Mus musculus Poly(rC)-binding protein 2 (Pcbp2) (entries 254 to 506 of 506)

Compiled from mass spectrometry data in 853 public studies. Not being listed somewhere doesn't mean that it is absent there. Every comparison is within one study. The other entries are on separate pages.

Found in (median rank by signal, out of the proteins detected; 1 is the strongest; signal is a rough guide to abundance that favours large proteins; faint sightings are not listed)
  immortalized macrophages: no. 820 of 3400 (2 studies, 550 to 1100)
  motor cortex: no. 640 of 2100 (1 study)
  distal colon: no. 1100 of 6000 (1 study)
  colon tuft cells: no. 410 of 830 (1 study)
  calvaria: no. 960 of 4600 (1 study)
  C2C12 myoblasts: no. 590 of 1700 (1 study)
  peritoneal mast cells: no. 990 of 4700 (1 study)
  quadriceps muscle: no. 810 of 3100 (3 studies, 530 to 1200)
  epididymal white adipose tissue: no. 1000 of 4800 (5 studies, 890 to 1300)
  colon absorptive progenitor cells: no. 600 of 1600 (1 study)
  nucleus accumbens: no. 610 of 1700 (4 studies, 370 to 730)
  soleus muscle: no. 960 of 4200 (7 studies, 730 to 1200)
  colon secretory progenitor cells: no. 500 of 1100 (1 study)
  kidney glomerulus: no. 1400 of 8800 (1 study)
  small intestine: no. 1200 of 6000 (2 studies, 940 to 1400)
  reprogrammed hepatocytes: no. 920 of 3800 (1 study)
  ileum (Mus musculus with Schistosoma mansoni): no. 500 of 1100 (1 study)
  morula: no. 860 of 3300 (3 studies, 430 to 1200)
  2-cell embryo: no. 650 of 1800 (2 studies, 570 to 740)
  dorsal root ganglion: no. 1200 of 6600 (2 studies, 630 to 1800)
  heart: no. 890 of 3400 (33 studies, middle half 690 to 1300)
  prefrontal cortex: no. 1200 of 5600 (4 studies, 660 to 1400)
  pericytes: no. 1100 of 5000 (1 study)
  hematopoietic stem cells: no. 610 of 1500 (3 studies, 200 to 870)
  liver-recruited macrophages: no. 1100 of 4600 (1 study)
  heart left ventricle: no. 800 of 2500 (6 studies, 550 to 3500)
  mesangial cells: no. 940 of 3500 (1 study)
  B cells: no. 1200 of 6000 (3 studies, 270 to 1300)
  cerebral microvessels: no. 780 of 2300 (1 study)
  tear fluid: no. 590 of 1300 (2 studies, 470 to 700)
  colon enterocytes: no. 630 of 1500 (1 study)
  extensor digitorum longus muscle: no. 960 of 3400 (2 studies, 890 to 1000)
  medial prefrontal cortex: no. 810 of 2400 (1 study)
  sciatic nerve: no. 1000 of 3900 (4 studies, 850 to 1500)
  B16-F10 cells: no. 1400 of 7400 (1 study)
  lens fiber cells: no. 800 of 2300 (1 study)
  medial forebrain bundle: no. 650 of 1500 (1 study)
  lymph node fibroblastic reticular cells: no. 890 of 2800 (1 study)
  submandibular gland: no. 1100 of 3900 (1 study)
  B16 cells: no. 1300 of 5600 (1 study)
  aorta: no. 1100 of 3600 (5 studies, 820 to 1200)
  oocytes and preimplantation embryos: no. 900 of 2600 (1 study)
  cerebrospinal fluid: no. 880 of 2500 (2 studies, 500 to 1300)
  colon epithelium (Mus musculus with Citrobacter rodentium): no. 1400 of 6300 (1 study)
  adipose tissue: no. 1400 of 6500 (1 study)
  pulmonary artery smooth muscle cells: no. 850 of 2200 (1 study)
  lacrimal gland: no. 690 of 1500 (1 study)
  saliva: no. 970 of 2700 (1 study)
  thalamus: no. 1300 of 5200 (2 studies, 660 to 2000)
  rectus femoris muscle: no. 980 of 2700 (1 study)
  cardiomyocytes: no. 810 of 1800 (3 studies, 710 to 1500)
  Renca cells: no. 590 of 920 (1 study)
  sublingual gland: no. 1200 of 3900 (1 study)
  middle cerebral artery: no. 640 of 1100 (1 study)
  cornea (Mus musculus with Homo sapiens): no. 560 of 830 (1 study)
  cornea: no. 620 of 1000 (2 studies, 570 to 680)
  muscle-tendon junction: no. 1200 of 3400 (1 study)
  muscle: no. 1200 of 3500 (2 studies, 970 to 1400)
  small mesenteric artery: no. 710 of 1100 (1 study)
  tendon: no. 1200 of 3000 (2 studies, 990 to 1400)
  gastric epithelial cells: no. 1500 of 4400 (1 study)
  caudate putamen: no. 860 of 1500 (1 study)
  Hoxb8-FL cells: no. 1100 of 2600 (1 study)
  colon epithelial cells: no. 1600 of 4700 (5 studies, 420 to 3000)
  heart infarct border zone: no. 1200 of 2900 (1 study)
  NSC-34 cells: no. 1800 of 6300 (1 study)
  synovial fluid: no. 1000 of 2000 (1 study)
  flexor digitorum brevis muscle: no. 980 of 1700 (1 study)
  liver sinusoidal endothelial cells: no. 1900 of 6500 (1 study)
  kidney (Mus musculus with Mouse kidney parvovirus): no. 1100 of 2100 (1 study)
  ventral mesencephalon: no. 940 of 1500 (1 study)
  superior mesenteric artery: no. 1300 of 2400 (1 study)
  colonic mucus: no. 1000 of 1500 (1 study)
  intestinal crypts: no. 1600 of 3800 (2 studies, 1100 to 2100)
  sperm: no. 1800 of 4600 (2 studies, 1700 to 1800)
  triceps brachii muscle: no. 1200 of 2000 (1 study)
  Purkinje cells: no. 1400 of 2600 (1 study)
  cortical astrocytes: no. 2300 of 6500 (1 study)
  alveolar type 2 cells: no. 1800 of 3700 (1 study)
  diaphragm: no. 2300 of 6100 (1 study)
  N9 microglia: no. 2700 of 6300 (1 study)
  alveolar macrophages: no. 2600 of 4000 (1 study)
  gonadal white adipocytes: no. 4600 of 7600 (1 study)

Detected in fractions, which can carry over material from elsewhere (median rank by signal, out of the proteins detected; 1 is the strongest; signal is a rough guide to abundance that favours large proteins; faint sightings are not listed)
  C2C12 cells, nucleus: no. 75 of 5800 (1 study)
  K7M2 cells, extracellular vesicles: no. 32 of 700 (1 study)
  embryonic stem cells, acid-extracted histones: no. 46 of 1200 (1 study)
  C2C12 cells, cytoplasm: no. 110 of 6900 (1 study)
  bone marrow, membranes: no. 150 of 8500 (1 study)
  E0771 LM2 cells, plasma membrane: no. 93 of 3300 (1 study)
  pachytene/diplotene/diakinesis spermatocytes, chromatin: no. 77 of 2000 (1 study)
  iKras PDAC cells, RNA-bound proteins (OOPS interface): no. 86 of 2200 (1 study)
  early differentiated embryonic stem cells, chromatin: no. 120 of 4200 (1 study)
  epiblast stem cells, chromatin: no. 120 of 4000 (1 study)
  RAW264.7 cells, exosomes: no. 57 of 790 (1 study)
  embryonic stem cells, nuclear extract: no. 120 of 3200 (2 studies, 97 to 140)
  liver, extracellular matrix: no. 140 of 2800 (1 study)
  embryonic stem cells, cytosol: no. 160 of 3300 (1 study)
  stem cells, chromatin: no. 190 of 4300 (1 study)
  leptotene/zygotene spermatocytes, chromatin: no. 120 of 1700 (1 study)
  Neuro-2a cells, insoluble fraction: no. 86 of 800 (1 study)
  cortical neurons, membranes: no. 140 of 1900 (1 study)
  embryonic stem cells, chromatin: no. 180 of 3500 (5 studies, 110 to 550)
  cerebral cortex, cytosol: no. 320 of 8200 (1 study)
  pluripotent stem cells, chromatin: no. 280 of 5600 (1 study)
  bone marrow, cytoplasm: no. 320 of 7300 (1 study)
  hippocampus, cytosol: no. 350 of 7800 (1 study)
  embryonic stem cells, nucleus: no. 270 of 4200 (3 studies, 160 to 480)
  embryonic fibroblasts, membranes: no. 270 of 3700 (1 study)
  bone marrow neutrophils, neutrophil extracellular traps (Mus musculus with SFTS virus): no. 300 of 4200 (1 study)
  retina outer nuclear layer, outer nuclear layer: no. 280 of 3200 (1 study)
  mesothelial cells, membranes: no. 400 of 6000 (1 study)
  retina, membranes: no. 270 of 2600 (2 studies, 200 to 340)
  bone marrow neutrophils, neutrophil extracellular traps: no. 360 of 4600 (1 study)
  J774 macrophages, light membranes: no. 300 of 3100 (1 study)
  B16-F10 cells, protein aggregates: no. 200 of 1400 (1 study)
  small intestinal epithelial cells, cytosol: no. 400 of 4900 (1 study)
  cerebral cortex, synaptic fraction: no. 240 of 1700 (1 study)
  pancreas, peptide fraction (molecular weight cut-off filtrate): no. 140 of 510 (1 study)
  brain endothelial cells, extracellular vesicles: no. 440 of 4900 (1 study)
  lung, soluble fraction: no. 290 of 1900 (1 study)
  hepatic stellate cells, membranes: no. 420 of 3900 (1 study)
  B16-F10 cells, extracellular vesicles: no. 280 of 1400 (2 studies, 240 to 320)
  striatum, synaptosomes: no. 670 of 7800 (1 study)
  astrocytes, culture medium: no. 440 of 3400 (1 study)
  mesothelial cells, cytosol: no. 490 of 4200 (1 study)
  cultured cancer cell lines, extracellular vesicles: no. 280 of 1400 (1 study)
  TKE2 cells, extracellular vesicles: no. 280 of 1200 (1 study)
  heart, decellularized extracellular matrix: no. 420 of 2600 (1 study)
  small intestinal epithelial cells, membranes: no. 660 of 6400 (1 study)
  hepatic stellate cells, cytosol: no. 460 of 3100 (1 study)
  cortical cultures, culture medium (Mus musculus with Human alphaherpesvirus 1): no. 420 of 2600 (1 study)
  induced regulatory T cells, cell surface: no. 410 of 2400 (1 study)
  forebrain excitatory neurons, nucleus: no. 400 of 2100 (1 study)
  cancer-associated fibroblasts, culture medium: no. 500 of 3400 (1 study)
  retina photoreceptor segments, photoreceptor segments: no. 480 of 3000 (1 study)
  T-cell blasts, exosomes: no. 490 of 3100 (1 study)
  heart left ventricle, soluble fraction: no. 550 of 3800 (1 study)
  T-cell blasts, T-cell immunological synaptosomes: no. 530 of 3300 (1 study)
  pancreatic cancer cells, culture medium: no. 490 of 2800 (1 study)
  hippocampus, soluble fraction: no. 360 of 1500 (1 study)
  lung, insoluble fraction: no. 420 of 2000 (1 study)
  iKras PDAC cells, OOPS organic phase: no. 490 of 2600 (1 study)
  cerebral cortex, synaptosomes: no. 780 of 6400 (2 studies, 690 to 880)
  Engelbreth-Holm-Swarm sarcoma, extracellular matrix: no. 400 of 1600 (1 study)
  embryonic fibroblasts, chromatin gradient fraction 4: no. 430 of 1900 (1 study)
  cortical cultures, culture medium: no. 500 of 2500 (1 study)
  embryonic fibroblasts, cytoplasm: no. 450 of 2000 (1 study)
  hippocampus, synaptosomes: no. 710 of 4900 (4 studies, 440 to 950)
  GT1-7 cells, mitochondria: no. 620 of 3400 (1 study)
  brown adipose tissue, mitochondria: no. 710 of 4300 (1 study)
  liver, cytoplasm: no. 890 of 6600 (1 study)
  GT1-7 cells, light organelle pellet: no. 650 of 3500 (1 study)
  pancreas, soluble fraction: no. 700 of 4000 (1 study)
  dermal microvascular endothelial cells, extracellular vesicles: no. 640 of 3300 (1 study)
  lung, nuclear extract: no. 1000 of 7400 (1 study)
  inferior colliculus, synaptosome-enriched P2 fraction: no. 810 of 4700 (1 study)
  MH-S cells, extracellular vesicles: no. 800 of 4300 (1 study)
  liver, nuclear extract: no. 1000 of 6500 (1 study)
  hippocampus, P2 membrane fraction: no. 690 of 2900 (1 study)
  brown adipocytes, mitochondria: no. 750 of 3200 (1 study)
  liver, membranes: no. 810 of 3500 (1 study)
  gastrocnemius muscle, soluble fraction: no. 910 of 4300 (1 study)
  cerebellum, synaptic membranes: no. 780 of 3000 (1 study)
  skeletal muscle, soluble fraction: no. 790 of 3100 (1 study)
  embryonic stem cells, mitotic chromosomes: no. 800 of 3100 (1 study)
  liver, mitochondria: no. 770 of 2700 (1 study)
  cerebral cortex, synaptoneurosomes: no. 1400 of 8600 (1 study)
  kidney, nuclear extract: no. 1300 of 7200 (1 study)
  heart, membranes: no. 1200 of 4900 (1 study)
  brain, membranes: no. 1100 of 4000 (2 studies, 850 to 1300)

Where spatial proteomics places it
  nucleus: liver

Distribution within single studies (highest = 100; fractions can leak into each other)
  germinal vesicle oocytes 100, metaphase II oocytes 72, 1-cell embryo 65, blastocyst 46, down to 8-cell embryo 21
  left ventricle 100, right ventricle 63, left atrium 49, right atrium 38
  thymus 100, spleen 67, lung 27, kidney 6
  microglia 100, BV-2 cells 69, cultured microglia 46
  brain 100, bone marrow 85, spleen 83, lung 64, down to small intestine 26
  rod photoreceptors 100, cone photoreceptors 78, retina 39
  fractions of 4T1 cells: small extracellular vesicles 100, large extracellular vesicles 78, blebbisomes 47, 2800 g pellet 35, down to motile vesicles 24

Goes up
  primary B cells from mouse lymph nodes | activated vs naive | 1.5-fold (n=3)
  B cells purified from lymph nodes of adult C57BL/6 mice | anti-IgM (40 h) vs naive | 1.6-fold (n=3)
  B cells purified from lymph nodes of adult C57BL/6 mice | anti-IgM + anti-CD40 (40 h) vs naive | 1.6-fold (n=3)
  mouse embryonic stem cell-derived gastruloids | 120 h vs 0 h | 1.5-fold (n=3)
  kidney of adult mice | unilateral ureteral obstruction vs sham operation | 2-fold (n=5)
  liver of male C57BL/6 mice | NPLC0393 vs no NPLC0393, both with CCl4 | 1.7-fold (n=3)
  liver of LAP-tTA/tetO-MYC mice | MYC-driven hepatocellular carcinoma (MYC on) vs normal liver (MYC off) | 1.9-fold (n=9)
  oocyte-like cells (mini-oocytes) induced in culture from mouse embryonic stem cells vs fully grown oocytes collected from ovaries of mice | 4F mini-oocytes (day 21) vs in vivo fully grown oocytes | 1.7-fold (n=3)
  superior mesenteric artery of 14-week-old mice | smooth muscle-specific LRP1 knockout vs wild type | 2.1-fold (n=4)

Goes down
  splenic B cells from Cd23-cre mice activated for 24 h on CD40L-expressing feeder cells with IL-4 | Eif4a1 knockout vs wild type | 1.6-fold (n=3)
  blastocysts from C57BL/6J female x PWK/PhJ male mice, cultured in vitro from 8-cell embryos vs full-grown oocytes of C57BL/6J female mice | blastocyst vs full-grown oocyte | 1.5-fold (n=2)
  single pre-implantation mouse embryos | mTOR inhibitor (5 days) vs normal E4.5 | 2.1-fold (n=4)
  blood plasma of C57BL/6 (Black) mice | 5 days after Trypanosoma brucei brucei infection vs before infection, in control Black mice | 8.5-fold (n=4)
  membrane fraction of bone marrow cells from INR leukemic mice co-cultured with bone marrow endothelial cells | Compound 27 Elovl1 inhibitor (7 days) vs vehicle | 1.7-fold (n=3)
  EpCAM+ colonic epithelial cells sorted from distal colon of C57BL/6 mice | wild-type C. rodentium-attached cells (6 dpi) vs uninfected | 1.4-fold (n=3)
  EpCAM+ colonic epithelial cells sorted from distal colon of C57BL/6 mice | CRM12 C. rodentium-attached cells (6 dpi) vs uninfected | 1.6-fold (n=3)
  cultured mouse cells with mutant ZNG1 vs cultured mouse cells with wild-type ZNG1 | ZNG1 mutant vs wild type, both with Beng50 | 1.9-fold (n=4)
  epididymal visceral white adipose tissue of mice | 8 weeks high-fat diet vs 8 weeks regular chow | 2.6-fold (n=5)
  epididymal visceral white adipose tissue of mice | 4 weeks high-fat diet then 4 weeks chow vs 8 weeks regular chow | 3.9-fold (n=5)
  femoral diaphysis of C57BL/6J mice flown on the International Space Station | microgravity vs artificial 1 g, both during spaceflight | 1.8-fold (n=5)
  neutrophils differentiated from mouse Hoxb8 cells for 4 days vs mouse Hoxb8 cell-derived progenitors, before differentiation | day 4 neutrophils vs day 0 progenitors, control cells | 1.6-fold (n=3)
  kidney of C57BL/6J mice | 4 weeks vs 1 week of age | 1.6-fold (n=10)
  mitochondria isolated from liver of adult C3H/HeJ mice | DEN-induced tumor vs saline-treated liver | 1.6-fold (n=8)
  ultrapure mitochondria isolated from liver of adult male C57BL/6N mice on a chow diet | IMT vs vehicle, both on a chow diet | 1.7-fold (n=3)
  macrophages differentiated in culture from mouse Hoxb8 progenitors with M-CSF | LPS (100 ng/ml, 24 h) vs untrained | 1.6-fold (n=4)
  retinas of young adult C57BL/6J mice raised in the dark until P28 then in cyclic light | rd10 retinal degeneration vs wild type | 1.5-fold (n=6)
  subcutaneous white adipose tissue of adult male C57BL/6 mice | high-fat diet vs control diet | 1.5-fold (n=6)

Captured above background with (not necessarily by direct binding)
  RNA-bound peptides from brain cells of 12-week-old wild-type and R6/2 Huntington's disease model mice | UV cross-linked vs non-cross-linked, wild type | 55-fold (n=5)
  RNA-bound peptides from brain cells of 12-week-old wild-type and R6/2 Huntington's disease model mice | UV cross-linked vs non-cross-linked, R6/2 model | 73-fold (n=5)
  anti-FLAG pull-downs from Eif4a2-knockout mouse embryonic stem cells | FLAG-Eif4a2 isoform 1 pull-down vs empty FLAG vector | 2.5-fold (n=3)
  anti-FLAG pull-downs from formaldehyde-crosslinked doxycycline-inducible Dppa3-FLAG mouse embryonic stem cells | DPPA3-FLAG anti-FLAG pull-down vs control IgG | 3.4-fold (n=3)
  control-antibody and anti-ESRRB chromatin immunoprecipitates from crosslinked mouse E14 embryonic stem cells | anti-ESRRB IP vs control antibody IP, asynchronous cells | 6.5-fold (n=3)
  anti-mAID pull-downs from nuclear extracts of mouse embryonic stem cells with endogenous BRD2-mAID-V5 | BRD2 (anti-mAID) pull-down vs IgG control | 2-fold (n=3)
  anti-GR chromatin pull-downs from liver of mice on a low-fat diet vs anti-IgG chromatin pull-downs from liver of mice on a low-fat diet | GR ChIP vs IgG ChIP, low-fat diet | quantified only in LF GR (n=3)
  streptavidin pull-downs from medial forebrain bundle of adult mice with APEX2 expressed in dopaminergic neurons | APEX2 labeling vs APEX2-negative control | 4.1-fold (n=4)
  oligo-dT pull-downs of mRNA-bound proteins from mouse mIMCD-3 cells | UV-crosslinked vs non-crosslinked oligo-dT pull-down, hypoxia | 2.4-fold (n=3)
  lysates of differentiated mouse Neuro-2a cells | TRAK RNA probe pull-down vs FLUC RNA probe pull-down | 2.5-fold (n=4)
  co-immunoprecipitations from mouse N2A cells expressing HA-tagged human SFPQ variants or empty vector | wild-type SFPQ pull-down vs empty vector | 3.8-fold (n=4)
  co-immunoprecipitations from mouse N2A cells expressing HA-tagged human SFPQ variants or empty vector | altSFPQ pull-down vs empty vector | 3.3-fold (n=4)
  co-immunoprecipitations from mouse N2A cells expressing HA-tagged human SFPQ variants or empty vector | NLS-truncated SFPQ pull-down vs empty vector | 2.8-fold (n=4)
  anti-DDX41 or IgG immunoprecipitates from mouse retina | anti-DDX41 pull-down from wild-type vs IgG control pull-down | 2.3-fold (n=4)
  streptavidin pull-downs from striatum of adult mice with APEX2 expressed in dopaminergic neurons | APEX2 labeling vs APEX2-negative control | 11-fold (n=4)
  streptavidin pull-downs from ventral midbrain of adult mice with APEX2 expressed in dopaminergic neurons | APEX2 labeling vs APEX2-negative control | 4.3-fold (n=4)

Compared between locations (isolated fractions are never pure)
  extracellular vesicles from mouse 4T1 breast cancer cells | MoVes vs small EVs | 3.8-fold lower (n=3)
  extracellular vesicles from mouse 4T1 breast cancer cells | MoVes vs large EVs | 3.7-fold lower (n=3)
  Mus musculus | isolated brain endothelial cells vs full brain tissue | 1.6-fold lower (n=4)
  Mus musculus synaptic membranes | cerebellum vs hippocampus, males | 1.7-fold higher (n=4)
  Mus musculus | kidney vs brain | 1.6-fold lower (n=2)
  heart tissue of mice | left atrium vs left ventricle | 2-fold lower (n=3)
  Mus musculus | Lgr5-high cells vs Lgr5-low cells | 1.6-fold higher (n=12)
  Mus musculus | lung vs kidney | 3.8-fold higher (n=3)
  mouse neural stem cells | nucleus vs whole cell input | 1.8-fold higher (n=4)
  mouse neural stem cells | nucleus vs cytosol | 1.9-fold higher (n=4)
  Mus musculus | podocytes vs endothelial cells | 1.9-fold lower (n=5)
  Mus musculus | outer nuclear layer vs photoreceptor segments, in control mice | 1.5-fold higher (n=6)
  heart tissue of mice | right atrium vs right ventricle | 1.5-fold lower (n=3)
  Mus musculus T-cell blasts | TIS vs parental cell lysate | 2-fold lower (n=3)
  Mus musculus T-cell blasts | exosomes vs parental cell lysate | 1.6-fold lower (n=3)

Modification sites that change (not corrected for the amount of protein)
  S184 phosphorylation (Q61990): quiescent primary lung fibroblasts from mice, grown to confluence in culture | 32 °C vs 37 °C, both in 350 mOsm/l medium | 1.9-fold higher (n=2)
  S185 phosphorylation (Q61990): mouse Ba/F3 pro-B cells expressing JAK2 | JAK2 V617F vs wild-type JAK2, both untreated | 2.2-fold lower (n=4)
  S185 phosphorylation (Q61990): mouse Ba/F3 pro-B cells expressing JAK2 | EPO vs untreated, wild-type JAK2 | 1.9-fold lower (n=4)
  S185 phosphorylation (Q61990): mouse Ba/F3 pro-B cells expressing JAK2 | ruxolitinib and EPO vs EPO alone, wild-type JAK2 | 1.5-fold higher (n=4)
  S185 phosphorylation (Q61990): mouse embryonic stem cells (E14TG2a) differentiated towards epiblast-like cells | 72 h of epiblast-like cell induction vs untreated | 2.1-fold lower (n=4)
  S185 phosphorylation (Q61990): quiescent primary lung fibroblasts from mice, grown to confluence in culture | 32 °C vs 37 °C, both in 350 mOsm/l medium | 1.7-fold higher (n=2)
  S268 phosphorylation (Q61990): 3T3-L1 adipocytes differentiated in culture from fibroblasts | insulin stimulation vs no insulin, both untreated | 8.2-fold higher (n=4)
  S268 phosphorylation (Q61990): mouse 3T3-L1 adipocytes differentiated in culture | insulin (100 nM, 10 min) vs no insulin, in control cells | 6.3-fold higher (n=6)
  S268 phosphorylation (Q61990): mouse 3T3-L1 adipocytes differentiated in culture | insulin (100 nM, 10 min) vs no insulin, in chronic insulin-treated cells | 5.1-fold higher (n=4)
  S268 phosphorylation (Q61990): mouse 3T3-L1 adipocytes differentiated in culture | insulin (100 nM, 10 min) vs no insulin, in dexamethasone-treated cells | 4.5-fold higher (n=4)
  S268 phosphorylation (Q61990): mouse 3T3-L1 adipocytes differentiated in culture | insulin (100 nM, 10 min) vs no insulin, in TNF-treated cells | 5.2-fold higher (n=4); this study has 3 more such comparisons
  S268 phosphorylation (Q61990): cortex of 4-6 week-old mice | TrkC D240A;D242A knock-in vs wild type | 1.4-fold lower (n=4)
  S268 phosphorylation (Q61990): ULK1/ULK2 double knockout mouse embryonic fibroblasts | HBSS starvation (1 h) vs fed DMEM, in ULK1-re-expressing cells | 1.8-fold lower (n=5)
  S268 phosphorylation (Q61990): mouse embryonic stem cells grown in SILAC medium | etoposide (0.5 µM, 4 h) vs untreated | 1.5-fold lower (n=2)
  S268 phosphorylation (Q61990): mouse NMuMG mammary epithelial cells stably expressing the indicated construct | Fgfr2 lacking exon 18 overexpression vs GFP | 2-fold higher (n=4)
  S268 phosphorylation (Q61990): mouse NMuMG mammary epithelial cells stably expressing the indicated construct | Fgfr2 lacking exon 18 vs full-length Fgfr2 | 1.6-fold higher (n=4)
  S90 phosphorylation (Q61990): mouse embryonic fibroblast lysate immobilized on beads, on-bead in vitro kinase assay | wild-type ULK1 vs kinase-dead ULK1 | 52-fold higher (n=3)